## Polar metabolites in left ventricle of young human donor hearts (negative-ion targeted LC-MS/MS)

Left ventricular samples from structurally normal, unused transplant-donor hearts of people aged 25 or younger were snap-frozen in the operating room. Water-soluble metabolites were extracted and measured by targeted hydrophilic-interaction LC-MS/MS in negative ion mode. This mode captures organic acids, sugar phosphates, nucleotides and redox cofactors of central carbon and energy metabolism.

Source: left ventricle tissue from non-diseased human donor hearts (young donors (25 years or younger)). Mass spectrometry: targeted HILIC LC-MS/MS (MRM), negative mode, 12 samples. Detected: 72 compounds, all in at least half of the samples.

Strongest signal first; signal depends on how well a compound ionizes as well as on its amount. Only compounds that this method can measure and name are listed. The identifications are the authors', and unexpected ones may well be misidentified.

- Lactic acid
- Glucose 6-phosphate
- Fructose 6-phosphate
- Citric acid
- Inosine
- Succinic acid
- Malic acid
- Glutathione
- AMP
- NAD+
- Uric acid
- Phosphocreatine
- Glutathione disulfide
- ATP
- cis-Aconitic acid
- 2-Hydroxyglutaric acid
- ADP
- Fumaric acid
- Biotin
- 3-Hydroxybutyric acid
- Malonic acid
- 3-Ureidopropionic acid
- Pyrophosphate
- NADH
- FMN
- Glyceraldehyde 3-phosphate
- Fructose 1,6-bisphosphate
- Erythrose 4-phosphate
- Citraconic acid
- Isocitric acid
- Oxaloacetic acid
- Uracil
- N-Acetylalanine
- Mevalonic acid
- Ascorbic acid
- 2-Hydroxy-2-methylbutyric acid
- S-Adenosylhomocysteine
- Argininosuccinic acid
- NADPH
- Saccharopine
- Thymidine
- Homocysteic acid
- Deoxycholic acid
- 2-Aminoadipic acid
- Thiamine pyrophosphate
- 3-Phosphoglyceric acid
- Pyroglutamic acid
- Hydroxyisocaproic acid
- Cholesterol sulfate
- Anthranilic acid
- Nicotinic acid
- Phosphoenolpyruvic acid
- Guanidoacetic acid
- Glyceraldehyde
- Phenyllactic acid
- Kynurenine
- 2-Oxohexanoic acid
- 3-Methyl-2-oxobutyric acid
- 4-Aminobenzoic acid
- NADP+
- UDP
- N-Carbamoylaspartic acid
- Malonyl-CoA
- Nicotinamide
- Acetyl-CoA
- Xanthurenic acid
- Allantoin
- Glutarylcarnitine
- Glucose
- 3-Hydroxykynurenine
- UDP-N-acetylglucosamine
- Xanthosine

Lactate leads the list, followed by the glycolytic intermediates glucose 6-phosphate and fructose 6-phosphate, then citrate, inosine, succinate and malate. The high lactate, succinate and inosine, with AMP above ATP, are typical of heart tissue that went through some ischemia between circulatory arrest and freezing.